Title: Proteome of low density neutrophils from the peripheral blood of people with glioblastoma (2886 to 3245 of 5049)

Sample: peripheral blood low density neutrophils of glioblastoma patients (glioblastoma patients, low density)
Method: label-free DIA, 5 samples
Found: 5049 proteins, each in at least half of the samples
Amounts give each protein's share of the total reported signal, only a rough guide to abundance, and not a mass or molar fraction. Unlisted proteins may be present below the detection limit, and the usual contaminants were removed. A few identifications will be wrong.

Lanosterol synthase (LSS): 12 ppm; Disintegrin and metalloproteinase domain-containing protein 19 (ADAM19): 12 ppm; Hypoxia-inducible factor 1-alpha inhibitor (HIF1AN): 12 ppm; 3-oxoacyl-[acyl-carrier-protein] reductase (CBR4): 12 ppm; Pterin-4-alpha-carbinolamine dehydratase 2 (PCBD2): 12 ppm; Selenoprotein F (SELENOF): 12 ppm; Galectin-related protein (LGALSL): 12 ppm; Alpha-1,6-mannosylglycoprotein 6-beta-N-acetylglucosaminyltransferase A (MGAT5): 12 ppm; Dynein light chain Tctex-type 1 (DYNLT1): 12 ppm; WD repeat domain phosphoinositide-interacting protein 2 (WIPI2): 12 ppm; Regulator of G-protein signaling 18 (RGS18): 12 ppm; Tubulin-specific chaperone C (TBCC): 12 ppm; Vesicle transport through interaction with t-SNAREs homolog 1B (VTI1B): 12 ppm; SNW domain-containing protein 1 (SNW1): 12 ppm; Phosphatidylinositol 5-phosphate 4-kinase type-2 gamma (PIP4K2C): 12 ppm; Complement factor B (CFB): 12 ppm.
Neuroplastin (NPTN): 12 ppm; Structural maintenance of chromosomes protein 2 (SMC2): 12 ppm; DNA repair protein XRCC1 (XRCC1): 12 ppm; Copper transport protein ATOX1 (ATOX1): 12 ppm; Tyrosine-protein phosphatase non-receptor type 9 (PTPN9): 12 ppm; Mitogen-activated protein kinase kinase kinase kinase 2 (MAP4K2): 12 ppm; Integral membrane protein 2B (ITM2B): 12 ppm; Putative lipid scramblase CLPTM1 (CLPTM1): 12 ppm; Serine protease HTRA2, mitochondrial (HTRA2): 12 ppm; Signal transducing adapter molecule 1 (STAM): 12 ppm; Mitochondrial import receptor subunit TOM70 (TOMM70): 12 ppm; ER membrane protein complex subunit 3 (EMC3): 12 ppm; Nicotinamide N-methyltransferase (NNMT): 12 ppm; Ubiquitin conjugation factor E4 A (UBE4A): 12 ppm; SWI/SNF-related matrix-associated actin-dependent regulator of chromatin subfamily B member 1 (SMARCB1): 12 ppm; Splicing factor 3A subunit 2 (SF3A2): 12 ppm.
Protein mono-ADP-ribosyltransferase PARP14 (PARP14): 12 ppm; Crooked neck-like protein 1 (CRNKL1): 12 ppm; Histone deacetylase 2 (HDAC2): 12 ppm; E3 ubiquitin-protein ligase UBR2 (UBR2): 12 ppm; Protein PRRC2A (PRRC2A): 12 ppm; Epsin-1 (EPN1): 12 ppm; Ubiquitin thioesterase otulin (OTULIN): 12 ppm; Protein MCM10 homolog (MCM10): 12 ppm; 1-phosphatidylinositol 3-phosphate 5-kinase (PIKFYVE): 12 ppm; Epiplakin (EPPK1): 12 ppm; Proteasome activator complex subunit 3 (PSME3): 12 ppm; LIM domain kinase 2 (LIMK2): 12 ppm; Pre-mRNA-splicing factor ATP-dependent RNA helicase PRP16 (DHX38): 12 ppm; Triggering receptor expressed on myeloid cells 1 (TREM1): 12 ppm; WW domain-binding protein 11 (WBP11): 12 ppm; BCAS3 microtubule associated cell migration factor (BCAS3): 12 ppm.
Ribulose-phosphate 3-epimerase (RPE): 12 ppm; S1 RNA-binding domain-containing protein 1 (SRBD1): 12 ppm; Protein unc-119 homolog B (UNC119B): 12 ppm; Dynactin subunit 6 (DCTN6): 12 ppm; Ferry endosomal RAB5 effector complex subunit 3 (FERRY3): 12 ppm; Spermidine synthase (SRM): 12 ppm; Lipopolysaccharide-induced tumor necrosis factor-alpha factor (LITAF): 12 ppm; 5'-3' exonuclease PLD3 (PLD3): 12 ppm; Chronophin (PDXP): 11 ppm; G-protein coupled receptor 84 (GPR84): 11 ppm; 5-hydroxymethyl-dUMP N-hydrolase (DNPH1): 11 ppm; Translation initiation factor eIF2B subunit gamma (EIF2B3): 11 ppm; Serine/threonine-protein phosphatase 2B catalytic subunit beta isoform (PPP3CB): 11 ppm; Ubiquitin-conjugating enzyme E2 H (UBE2H): 11 ppm; Myotubularin-related protein 9 (MTMR9): 11 ppm; Cotranscriptional regulator ARB2A (ARB2A): 11 ppm.
Sorting nexin-11 (SNX11): 11 ppm; Complement factor H (CFH): 11 ppm; Phosphatidylinositol 4,5-bisphosphate 3-kinase catalytic subunit beta isoform (PIK3CB): 11 ppm; MOB kinase activator 2 (MOB2): 11 ppm; RAC-beta serine/threonine-protein kinase (AKT2): 11 ppm; Hemoglobin subunit alpha (HBA1): 11 ppm; Presenilin-1 (PSEN1): 11 ppm; E3 ubiquitin-protein ligase DTX3L (DTX3L): 11 ppm; Serine/threonine-protein phosphatase 4 regulatory subunit 3A (PPP4R3A): 11 ppm; Spermatogenesis-defective protein 39 homolog (VIPAS39): 11 ppm; Nuclear receptor coactivator 5 (NCOA5): 11 ppm; Transportin-2 (TNPO2): 11 ppm; MAP7 domain-containing protein 1 (MAP7D1): 11 ppm; Ubiquitin carboxyl-terminal hydrolase 3 (USP3): 11 ppm; 3-hydroxyisobutyrate dehydrogenase, mitochondrial (HIBADH): 11 ppm; Enoyl-CoA hydratase domain-containing protein 3, mitochondrial (ECHDC3): 11 ppm.
Haloacid dehalogenase-like hydrolase domain-containing 5 (HDHD5): 11 ppm; Myotubularin (MTM1): 11 ppm; Negative elongation factor C/D (NELFCD): 11 ppm; E3 ubiquitin-protein ligase ARIH1 (ARIH1): 11 ppm; UDP-glucose 6-dehydrogenase (UGDH): 11 ppm; Copper chaperone for superoxide dismutase (CCS): 11 ppm; Arylamine N-acetyltransferase 1 (NAT1): 11 ppm; Thiosulfate:glutathione sulfurtransferase (TSTD1): 11 ppm; Egl nine homolog 1 (EGLN1): 11 ppm; 4'-phosphopantetheine phosphatase (PANK4): 11 ppm; Protein max (MAX): 11 ppm; Cytosolic Fe-S cluster assembly factor NUBP1 (NUBP1): 11 ppm; Cytochrome c oxidase subunit 7A2, mitochondrial (COX7A2): 11 ppm; Patatin-like phospholipase domain-containing protein 2 (PNPLA2): 11 ppm; Small VCP/p97-interacting protein (SVIP): 11 ppm; ADP/ATP translocase 3 (SLC25A6): 11 ppm.
PEST proteolytic signal-containing nuclear protein (PCNP): 11 ppm; Eukaryotic translation initiation factor 3 subunit F (EIF3F): 11 ppm; Zinc finger protein 787 (ZNF787): 11 ppm; RalBP1-associated Eps domain-containing protein 1 (REPS1): 11 ppm; Uroporphyrinogen decarboxylase (UROD): 11 ppm; Striatin-3 (STRN3): 11 ppm; Centromere protein C (CENPC): 11 ppm; SH2 domain-containing protein 3C (SH2D3C): 11 ppm; Multiple C2 and transmembrane domain-containing protein 2 (MCTP2): 11 ppm; DNA-directed RNA polymerases I, II, and III subunit RPABC1 (POLR2E): 11 ppm; Lysophospholipase-like protein 1 (LYPLAL1): 11 ppm; Charged multivesicular body protein 1a (CHMP1A): 11 ppm; Polycomb protein EED (EED): 11 ppm; T-cell-interacting, activating receptor on myeloid cells protein 1 (TARM1): 11 ppm; Alpha-actinin-2 (ACTN2): 11 ppm; Protein C-mannosyl-transferase DPY19L3 (DPY19L3): 11 ppm.
Plasma membrane ascorbate-dependent reductase CYBRD1 (CYBRD1): 11 ppm; CCR4-NOT transcription complex subunit 10 (CNOT10): 11 ppm; Peptidyl-prolyl cis-trans isomerase-like 4 (PPIL4): 11 ppm; Inactive C-alpha-formylglycine-generating enzyme 2 (SUMF2): 11 ppm; RNA-binding protein 3 (RBM3): 11 ppm; Disks large homolog 1 (DLG1): 11 ppm; Intercellular adhesion molecule 1 (ICAM1): 11 ppm; Dynein light chain roadblock-type 1 (DYNLRB1): 11 ppm; High affinity immunoglobulin gamma Fc receptor I (FCGR1A): 11 ppm; Polyamine-transporting ATPase 13A2 (ATP13A2): 11 ppm; DNA-binding protein Ikaros (IKZF1): 11 ppm; Ankyrin repeat and SAM domain-containing protein 1A (ANKS1A): 11 ppm; RNA-binding motif, single-stranded-interacting protein 1 (RBMS1): 11 ppm; Glutamine amidotransferase-like class 1 domain-containing protein 1 (GATD1): 11 ppm; Acyl-protein thioesterase 2 (LYPLA2): 11 ppm; Striatin-4 (STRN4): 11 ppm.
N-acetyltaurine hydrolase (PTER): 11 ppm; Nucleoporin Nup37 (NUP37): 11 ppm; ATP-binding cassette sub-family E member 1 (ABCE1): 11 ppm; Inhibin beta A chain (INHBA): 11 ppm; 3-hydroxyisobutyryl-CoA hydrolase, mitochondrial (HIBCH): 11 ppm; Pyruvate dehydrogenase phosphatase regulatory subunit, mitochondrial (PDPR): 11 ppm; Ethanolamine-phosphate cytidylyltransferase (PCYT2): 11 ppm; Sorting nexin-15 (SNX15): 11 ppm; Protein transport protein Sec24A (SEC24A): 11 ppm; Pyridoxal-dependent decarboxylase domain-containing protein 1 (PDXDC1): 11 ppm; Integrin-linked kinase-associated serine/threonine phosphatase 2C (ILKAP): 11 ppm; Proline-, glutamic acid- and leucine-rich protein 1 (PELP1): 11 ppm; Biogenesis of lysosome-related organelles complex 1 subunit 4 (BLOC1S4): 11 ppm; Methionine-R-sulfoxide reductase B1 (MSRB1): 11 ppm; Insulin-like growth factor 1 receptor (IGF1R): 11 ppm; Tubulin-specific chaperone E (TBCE): 11 ppm.
RANBP2-like and GRIP domain-containing protein 1 (RGPD1/RGPD2): 11 ppm; Amyloid-beta precursor protein (APP): 11 ppm; WD repeat-containing protein 20 (WDR20): 11 ppm; SAFB-like transcription modulator (SLTM): 11 ppm; ATP synthase F(1) complex subunit delta, mitochondrial (ATP5F1D): 11 ppm; Integrator complex subunit 10 (INTS10): 11 ppm; Bromodomain-containing protein 3 (BRD3): 11 ppm; YTH domain-containing family protein 3 (YTHDF3): 11 ppm; Protein MIX23 (MIX23): 11 ppm; Transmembrane protein 179B (TMEM179B): 11 ppm; Acyl-coenzyme A thioesterase 11 (ACOT11): 11 ppm; Protein phosphatase inhibitor 2 (PPP1R2): 11 ppm; La-related protein 1 (LARP1): 11 ppm; Biotinidase (BTD): 11 ppm; P2Y purinoceptor 13 (P2RY13): 11 ppm; GRAM domain-containing protein 4 (GRAMD4): 11 ppm.
Junction plakoglobin (JUP): 11 ppm; Sedoheptulokinase (SHPK): 11 ppm; Serine/arginine-rich splicing factor 5 (SRSF5): 10 ppm; General transcription factor 3C polypeptide 1 (GTF3C1): 10 ppm; Serum amyloid P-component (APCS): 10 ppm; WASH complex subunit 3 (WASHC3): 10 ppm; Protein pelota homolog (PELO): 10 ppm; GPI-anchor transamidase (PIGK): 10 ppm; Protein CLEC16A (CLEC16A): 10 ppm; Guanylate-binding protein 1 (GBP1): 10 ppm; Aladin (AAAS): 10 ppm; UDP-GlcNAc:betaGal beta-1,3-N-acetylglucosaminyltransferase 8 (B3GNT8): 10 ppm; Transmembrane protein 120A (TMEM120A): 10 ppm; GPI-anchor transamidase component PIGU (PIGU): 10 ppm; 8-oxo-dGDP phosphatase NUDT18 (NUDT18): 10 ppm; Transient receptor potential cation channel subfamily V member 2 (TRPV2): 10 ppm.
Probable phospholipid-transporting ATPase IIA (ATP9A): 10 ppm; Myeloid cell surface antigen CD33 (CD33): 10 ppm; Lariat debranching enzyme (DBR1): 10 ppm; Dipeptidyl peptidase 8 (DPP8): 10 ppm; Lysine-specific histone demethylase 1A (KDM1A): 10 ppm; Protein-L-isoaspartate O-methyltransferase domain-containing protein 1 (PCMTD1): 10 ppm; Small ribosomal subunit protein eS27 (RPS27): 10 ppm; Transmembrane emp24 domain-containing protein 3 (TMED3): 10 ppm; Protein C-mannosyl-transferase DPY19L1 (DPY19L1): 10 ppm; Ribokinase (RBKS): 10 ppm; Receptor-interacting serine/threonine-protein kinase 3 (RIPK3): 10 ppm; Centrosomal protein of 170 kDa (CEP170): 10 ppm; FHF complex subunit HOOK-interacting protein 1B (FHIP1B): 10 ppm; NADH dehydrogenase [ubiquinone] 1 beta subcomplex subunit 4 (NDUFB4): 10 ppm; Zinc finger FYVE domain-containing protein 26 (ZFYVE26): 10 ppm; Casein kinase I isoform gamma-2 (CSNK1G2): 10 ppm.
Phosphoacetylglucosamine mutase (PGM3): 10 ppm; Rab5 GDP/GTP exchange factor (RABGEF1): 10 ppm; Transmembrane protein 214 (TMEM214): 10 ppm; CCR4-NOT transcription complex subunit 3 (CNOT3): 10 ppm; Renin receptor (ATP6AP2): 10 ppm; Methylcrotonoyl-CoA carboxylase beta chain, mitochondrial (MCCC2): 10 ppm; Protein phosphatase 1H (PPM1H): 10 ppm; Multiple epidermal growth factor-like domains protein 9 (MEGF9): 10 ppm; Ras-related protein Rab-1B (RAB1B): 10 ppm; Monocyte differentiation antigen CD14 (CD14): 10 ppm; Chloride intracellular channel protein 4 (CLIC4): 10 ppm; Trafficking protein particle complex subunit 2-like protein (TRAPPC2L): 10 ppm; Prolyl 4-hydroxylase subunit alpha-1 (P4HA1): 10 ppm; Torsin-1B (TOR1B): 10 ppm; CCHC-type zinc finger nucleic acid binding protein (CNBP): 10 ppm; COMM domain-containing protein 9 (COMMD9): 10 ppm.
Cytochrome c oxidase subunit 5A, mitochondrial (COX5A): 10 ppm; DNA primase large subunit (PRIM2): 9.9 ppm; Iron-sulfur clusters transporter ABCB7, mitochondrial (ABCB7): 9.9 ppm; Mitogen-activated protein kinase 13 (MAPK13): 9.9 ppm; Syntaxin-5 (STX5): 9.9 ppm; C-type lectin domain family 4 member A (CLEC4A): 9.9 ppm; Protein FAM162A (FAM162A): 9.9 ppm; tRNA endonuclease ANKZF1 (ANKZF1): 9.9 ppm; Migration and invasion enhancer 1 (MIEN1): 9.9 ppm; Histone acetyltransferase type B catalytic subunit (HAT1): 9.9 ppm; Alpha-globin transcription factor CP2 (TFCP2): 9.9 ppm; F-box/WD repeat-containing protein 2 (FBXW2): 9.9 ppm; NHS-like protein 2 (NHSL2): 9.8 ppm; C-myc promoter-binding protein (DENND4A): 9.8 ppm; Serine/threonine-protein phosphatase 2A 56 kDa regulatory subunit delta isoform (PPP2R5D): 9.8 ppm; U1 small nuclear ribonucleoprotein C (SNRPC): 9.8 ppm.
Integrator complex subunit 6 (INTS6): 9.8 ppm; Neuroblast differentiation-associated protein AHNAK (AHNAK): 9.8 ppm; Mitotic spindle assembly checkpoint protein MAD1 (MAD1L1): 9.8 ppm; Acetoacetyl-CoA synthetase (AACS): 9.8 ppm; Choline/ethanolaminephosphotransferase 1 (CEPT1): 9.8 ppm; Vitronectin (VTN): 9.8 ppm; Death-inducer obliterator 1 (DIDO1): 9.8 ppm; Histone deacetylase 3 (HDAC3): 9.8 ppm; Late secretory pathway protein AVL9 homolog (AVL9): 9.7 ppm; ATP-binding cassette sub-family B member 10, mitochondrial (ABCB10): 9.7 ppm; Protein unc-93 homolog B1 (UNC93B1): 9.7 ppm; DNA polymerase delta catalytic subunit (POLD1): 9.7 ppm; Cilia- and flagella-associated protein 20 (CFAP20): 9.7 ppm; Alpha-2-macroglobulin receptor-associated protein (LRPAP1): 9.7 ppm; B-cell lymphoma/leukemia 10 (BCL10): 9.7 ppm; Zinc finger CCCH domain-containing protein 11A (ZC3H11A): 9.7 ppm.
Protein PBDC1 (PBDC1): 9.7 ppm; Exosome complex component MTR3 (EXOSC6): 9.7 ppm; Toll-like receptor 6 (TLR6): 9.7 ppm; Spectrin alpha chain, erythrocytic 1 (SPTA1): 9.7 ppm, found in 3 of 5; Spatacsin (SPG11): 9.6 ppm; Mitogen-activated protein kinase kinase kinase 4 (MAP3K4): 9.6 ppm; Protein argonaute-3 (AGO3): 9.6 ppm; NADH dehydrogenase [ubiquinone] iron-sulfur protein 8, mitochondrial (NDUFS8): 9.6 ppm; FH1/FH2 domain-containing protein 1 (FHOD1): 9.6 ppm; Cell cycle progression protein 1 (CCPG1): 9.6 ppm; Sterol-4-alpha-carboxylate 3-dehydrogenase, decarboxylating (NSDHL): 9.6 ppm; Polyhomeotic-like protein 2 (PHC2): 9.6 ppm; Nucleolar RNA helicase 2 (DDX21): 9.6 ppm; COMM domain-containing protein 3 (COMMD3): 9.5 ppm; Interferon-stimulated gene 20 kDa protein (ISG20): 9.5 ppm; Leucine zipper transcription factor-like protein 1 (LZTFL1): 9.5 ppm.
Serine/threonine-protein kinase TAO2 (TAOK2): 9.5 ppm; Ribosome maturation protein SBDS (SBDS): 9.5 ppm; Coiled-coil and C2 domain-containing protein 1B (CC2D1B): 9.5 ppm; Phosphatidylinositol-3,5-bisphosphate 3-phosphatase MTMR14 (MTMR14): 9.5 ppm; Dual specificity protein phosphatase 23 (DUSP23): 9.4 ppm; Elongator complex protein 3 (ELP3): 9.4 ppm; Protein NipSnap homolog 1 (NIPSNAP1): 9.4 ppm; Pre-mRNA-splicing regulator WTAP (WTAP): 9.4 ppm; Serine/threonine-protein phosphatase 1 regulatory subunit 10 (PPP1R10): 9.4 ppm; SOSS complex subunit B2 (NABP1): 9.4 ppm; Protein cereblon (CRBN): 9.4 ppm; Protein FRG1 (FRG1): 9.4 ppm; DNA polymerase beta (POLB): 9.4 ppm; Ankyrin repeat domain-containing protein 22 (ANKRD22): 9.4 ppm; NADPH:adrenodoxin oxidoreductase, mitochondrial (FDXR): 9.4 ppm; Diacylglycerol O-acyltransferase 1 (DGAT1): 9.4 ppm.
CD2-associated protein (CD2AP): 9.3 ppm; Vacuolar protein sorting-associated protein 45 (VPS45): 9.3 ppm; Ubiquilin-1 (UBQLN1): 9.3 ppm; Lysine-specific demethylase 2A (KDM2A): 9.3 ppm; Deoxyribonuclease TATDN1 (TATDN1): 9.3 ppm; Guanine nucleotide-binding protein G(I)/G(S)/G(O) subunit gamma-5 (GNG5): 9.3 ppm; ATP-binding cassette sub-family D member 3 (ABCD3): 9.3 ppm; Tripartite motif-containing protein 5 (TRIM5): 9.3 ppm; Glutathione hydrolase 1 proenzyme (GGT1): 9.3 ppm; Methyl-CpG-binding domain protein 2 (MBD2): 9.3 ppm; Neurolysin, mitochondrial (NLN): 9.2 ppm; Golgi to ER traffic protein 4 homolog (GET4): 9.2 ppm; Ribonuclease H2 subunit A (RNASEH2A): 9.2 ppm; Calcium-binding and coiled-coil domain-containing protein 2 (CALCOCO2): 9.2 ppm; Acidic fibroblast growth factor intracellular-binding protein (FIBP): 9.2 ppm; YLP motif-containing protein 1 (YLPM1): 9.2 ppm.
MORC family CW-type zinc finger protein 3 (MORC3): 9.2 ppm; Transmembrane anterior posterior transformation protein 1 homolog (TAPT1): 9.2 ppm; Non-receptor tyrosine-protein kinase TYK2 (TYK2): 9.2 ppm; STARD3 N-terminal-like protein (STARD3NL): 9.2 ppm; MYND-type zinc finger-containing chromatin reader ZMYND8 (ZMYND8): 9.2 ppm; Mevalonate kinase (MVK): 9.1 ppm; Pre-mRNA-processing factor 17 (CDC40): 9.1 ppm; ADP-ribosylation factor-like protein 1 (ARL1): 9.1 ppm; Urokinase-type plasminogen activator (PLAU): 9.1 ppm; Serine incorporator 1 (SERINC1): 9.1 ppm; Mitochondrial pyruvate carrier 2 (MPC2): 9.1 ppm; Glomulin (GLMN): 9.1 ppm; Serine/threonine-protein kinase SMG1 (SMG1): 9 ppm; Telomeric repeat-binding factor 2 (TERF2): 9 ppm; NAD-dependent protein deacetylase sirtuin-2 (SIRT2): 9 ppm; Galectin-3-binding protein (LGALS3BP): 9 ppm.
Treacle protein (TCOF1): 9 ppm; Asparagine synthetase [glutamine-hydrolyzing] (ASNS): 9 ppm; Thiamine pyrophosphokinase 1 (TPK1): 9 ppm; Probable ATP-dependent RNA helicase DDX60-like (DDX60L): 9 ppm; Large ribosomal subunit protein P2 (RPLP2): 9 ppm; Syntaxin-12 (STX12): 8.9 ppm; Protein Aster-A (GRAMD1A): 8.9 ppm; Free fatty acid receptor 2 (FFAR2): 8.9 ppm; Ceruloplasmin (CP): 8.9 ppm; Large ribosomal subunit protein eL43 (RPL37A): 8.9 ppm; Acyl-coenzyme A diphosphatase NUDT19 (NUDT19): 8.9 ppm; Zinc finger protein 638 (ZNF638): 8.9 ppm; B-cell receptor-associated protein 29 (BCAP29): 8.9 ppm; Tyrosine-protein phosphatase non-receptor type 22 (PTPN22): 8.9 ppm; Transcription initiation factor IIB (GTF2B): 8.8 ppm; Dynamin-binding protein (DNMBP): 8.8 ppm.
Anion exchange protein 2 (SLC4A2): 8.8 ppm; V-type proton ATPase subunit F (ATP6V1F): 8.8 ppm; Sequestosome-1 (SQSTM1): 8.8 ppm; Src-like-adapter (SLA): 8.8 ppm; Aldehyde dehydrogenase X, mitochondrial (ALDH1B1): 8.8 ppm; Toll-like receptor 1 (TLR1): 8.8 ppm; Dehydrogenase/reductase SDR family member 7B (DHRS7B): 8.8 ppm; Serine/threonine-protein phosphatase 2A 56 kDa regulatory subunit epsilon isoform (PPP2R5E): 8.8 ppm; Sin3 histone deacetylase corepressor complex component SDS3 (SUDS3): 8.7 ppm; NFX1-type zinc finger-containing protein 1 (ZNFX1): 8.7 ppm; ADP-ribosylation factor GTPase-activating protein 1 (ARFGAP1): 8.7 ppm; Nuclear distribution protein nudE homolog 1 (NDE1): 8.7 ppm; SH3 domain-binding protein 2 (SH3BP2): 8.7 ppm; Retinal rod rhodopsin-sensitive cGMP 3',5'-cyclic phosphodiesterase subunit delta (PDE6D): 8.7 ppm; La-related protein 7 (LARP7): 8.6 ppm; Protein strawberry notch homolog 1 (SBNO1): 8.6 ppm.
Isocitrate dehydrogenase [NAD] subunit alpha, mitochondrial (IDH3A): 8.6 ppm; TLC domain-containing protein 4 (TLCD4): 8.6 ppm; Methionine-R-sulfoxide reductase B3 (MSRB3): 8.6 ppm; GDP-Man:Man(3)GlcNAc(2)-PP-Dol alpha-1,2-mannosyltransferase (ALG11): 8.6 ppm; Mesoderm induction early response protein 1 (MIER1): 8.5 ppm; Cyclin-Y (CCNY): 8.5 ppm; Retinol dehydrogenase 11 (RDH11): 8.5 ppm; DnaJ homolog subfamily B member 6 (DNAJB6): 8.5 ppm; Mitochondrial enolase superfamily member 1 (ENOSF1): 8.5 ppm; Polypeptide N-acetylgalactosaminyltransferase 3 (GALNT3): 8.5 ppm; 2',5'-phosphodiesterase 12 (PDE12): 8.5 ppm; F-BAR and double SH3 domains protein 1 (FCHSD1): 8.4 ppm; E3 ubiquitin-protein ligase TRIM56 (TRIM56): 8.4 ppm; Tax1-binding protein 1 (TAX1BP1): 8.4 ppm; A-kinase anchor protein 8-like (AKAP8L): 8.4 ppm; Ribosome quality control complex subunit NEMF (NEMF): 8.4 ppm.
ADP-ribosylation factor-like protein 2 (ARL2): 8.4 ppm; Ribosomal L1 domain-containing protein 1 (RSL1D1): 8.3 ppm; Lysosomal dipeptide transporter MFSD1 (MFSD1): 8.3 ppm; 2-aminoethanethiol dioxygenase (ADO): 8.3 ppm; Dual adapter for phosphotyrosine and 3-phosphotyrosine and 3-phosphoinositide (DAPP1): 8.3 ppm; mRNA cap guanine-N(7) methyltransferase (RNMT): 8.3 ppm; Amino acid transporter heavy chain SLC3A2 (SLC3A2): 8.2 ppm; Mortality factor 4-like protein 1 (MORF4L1): 8.2 ppm.